Immunoglobulin lambda variable 3-25 (IGLV3-25) in Homo sapiens

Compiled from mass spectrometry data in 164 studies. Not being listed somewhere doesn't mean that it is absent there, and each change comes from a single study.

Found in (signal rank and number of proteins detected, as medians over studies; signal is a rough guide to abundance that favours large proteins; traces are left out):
• dermal interstitial fluid [rank 85 of 1300 (1 study)]
• blood serum [rank 110 of 400 (17 studies, middle half 100 to 130)]
• seroma fluid [rank 84 of 210 (1 study)]
• tumor interstitial fluid [rank 290 of 2200 (1 study)]
• blood plasma (Homo sapiens with Severe acute respiratory syndrome coronavirus 2) [rank 100 of 290 (1 study)]
• blood plasma [rank 120 of 360 (43 studies, middle half 86 to 140)]
• sputum [rank 250 of 1500 (2 studies, 140 to 360)]
• cerebrospinal fluid (Homo sapiens with Streptococcus pneumoniae) [rank 89 of 160 (1 study)]
• aqueous humor [rank 240 of 940 (4 studies, 230 to 460)]
• cerebrospinal fluid [rank 250 of 870 (13 studies, middle half 210 to 380)]
• bile [rank 390 of 2000 (2 studies, 280 to 500)]
• gingival crevicular fluid (Homo sapiens with microbial community) [rank 430 of 2500 (1 study)]
• blood [rank 240 of 710 (1 study)]
• intervertebral disc [rank 400 of 1400 (1 study)]
• bronchoalveolar lavage fluid [rank 510 of 2000 (3 studies, 220 to 670)]
• drain fluid [rank 450 of 1500 (1 study)]
• femoral artery [rank 780 of 3600 (1 study)]
• urine [rank 500 of 1500 (5 studies, 270 to 590)]
• meninges [rank 740 of 3100 (1 study)]
• olfactory mucosa [rank 800 of 3300 (1 study)]
• saliva [rank 390 of 770 (5 studies, 100 to 430)]
• surgical drain fluid [rank 600 of 1700 (1 study)]
• intervertebral disc (Homo sapiens with Mycobacterium tuberculosis) [rank 550 of 1400 (1 study)]
• head and neck squamous cell carcinoma tumor [rank 1500 of 9200 (1 study)]
• sonicate fluid [rank 700 of 1900 (2 studies, 120 to 1300)]
• thoracic aorta [rank 1500 of 6800 (1 study)]
• ovary [rank 890 of 2300 (1 study)]
• colorectal tumor [rank 1900 of 10000 (1 study)]
• seminal vesicle [rank 840 of 1800 (1 study)]
• skeletal muscle [rank 1300 of 4200 (3 studies, 1000 to 2500)]
• thyroid [rank 940 of 2200 (1 study)]
• motor cortex [rank 1200 of 3000 (1 study)]
• intestine [rank 1100 of 2200 (1 study)]
• gastric tumor stroma [rank 930 of 1500 (1 study)]
• tear fluid [rank 1300 of 3000 (5 studies, 150 to 1600)]
• skin [rank 1700 of 4700 (5 studies, 1300 to 2600)]
• liver metastasis [rank 2100 of 7000 (1 study)]
• lung [rank 2300 of 6100 (2 studies, 350 to 4200)]
• ovarian carcinoma [rank 1900 of 4400 (1 study)]
• ovarian tumor [rank 2400 of 6800 (2 studies, 2200 to 2700)]
• pancreatic stroma [rank 2200 of 5300 (1 study)]
• melanoma [rank 2400 of 6100 (2 studies, 1900 to 3000)]
• kidney tubules [rank 2200 of 5000 (1 study)]
• colon mucosa [rank 2100 of 4100 (2 studies, 2100 to 2200)]
• pancreas [rank 2600 of 6400 (1 study)]
• anus [rank 1700 of 2600 (1 study)]
• lung tumor [rank 2900 of 6800 (2 studies, 1800 to 3900)]
• left ventricle [rank 3000 of 6700 (2 studies, 1300 to 4600)]
• pleura [rank 2700 of 5500 (1 study)]
• heart [rank 2400 of 4200 (1 study)]
• myocardium [rank 3000 of 6000 (1 study)]
• nasal mucosa [rank 2500 of 4000 (1 study)]
• aortic valve [rank 2500 of 3800 (1 study)]
• liver [rank 3100 of 6100 (3 studies, 2600 to 3100)]
• oral squamous cell carcinoma [rank 2800 of 4600 (1 study)]
• exocrine pancreas parenchyma [rank 3900 of 5900 (1 study)]
• breast [rank 4000 of 5900 (1 study)]

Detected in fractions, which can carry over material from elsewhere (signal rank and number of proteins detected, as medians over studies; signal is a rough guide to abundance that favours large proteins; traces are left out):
• blood plasma, extracellular vesicles [rank 96 of 810 (7 studies, 19 to 390)]
• urine, extracellular vesicles [rank 210 of 2800 (2 studies, 75 to 340)]
• blood plasma, depleted of abundant proteins [rank 250 of 1900 (4 studies, 130 to 440)]
• kidney machine perfusate, depleted of abundant proteins [rank 180 of 600 (1 study)]

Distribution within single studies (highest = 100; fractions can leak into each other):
• fractions of blood plasma: whole 100, extracellular vesicles 95, depleted of abundant proteins 1

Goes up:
• COVID-19 patients vs healthy controls, in high-abundance-protein-depleted serum from adult humans: 1.4-fold (n=7)
• periprosthetic joint infection vs non-infectious arthroplasty failure, in sonicate fluid from arthroplasty components removed at revision surgery from people: 1.7-fold (n=24)
• primary ciliary dyskinesia vs cystic fibrosis before therapy, in sputum of adults and adolescents: 2.9-fold (n=29)
• primary ciliary dyskinesia vs cystic fibrosis on elexacaftor/tezacaftor/ivacaftor therapy, in sputum of adults and adolescents: 2.6-fold (n=29)
• CKD stage 3 vs healthy controls, in urine of adult people: 4.5-fold (n=6)
• CKD stage 5 vs healthy controls, in urine of adult people: 7.3-fold (n=6)
• CKD stage 5 vs CKD stage 1, in urine of adult people: 3.3-fold (n=9)
• recipients 4 weeks after transplantation vs donors before transplantation, in urine of people in living kidney transplantation: 4.4-fold (n=23)
• recipients 1 year after transplantation vs donors before transplantation, in urine of people in living kidney transplantation: 4-fold (n=4)
• reconditioning with whole blood vs decellularized, in tissue-engineered human veins: 4.8-fold (n=15)

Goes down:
• adrenocortical tumour vs normal adrenal tissue, in adrenal gland tissue from children: 1.9-fold (n=32)
• 7 days storage vs immediate processing, citrate tube, in large extracellular vesicles isolated from blood plasma of healthy adults: 4.1-fold (n=3)
• colorectal cancer tumor vs adjacent normal tissue, in colon tissue from colorectal cancer patients: 1.8-fold (n=45)
• formalin-fixed paraffin-embedded vs fresh frozen preservation, in WHO grade I meningioma tumour tissue from patients: 5.5-fold (n=8)
• abrocitinib 4 weeks vs before treatment, lesional skin, in skin tape strips from adults with moderate-to-severe atopic dermatitis, abrocitinib arm: 2.2-fold (n=11)

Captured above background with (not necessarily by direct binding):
• streptolysin O pull-down vs GFP pull-down, in pooled human plasma affinity-enriched on Strep-Tactin resin with a tagged bait: 4.5-fold (n=3, technical repeats)

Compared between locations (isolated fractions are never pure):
• extracellular vesicles vs neat plasma, in Homo sapiens blood plasma: 12-fold higher (n=2, technical repeats)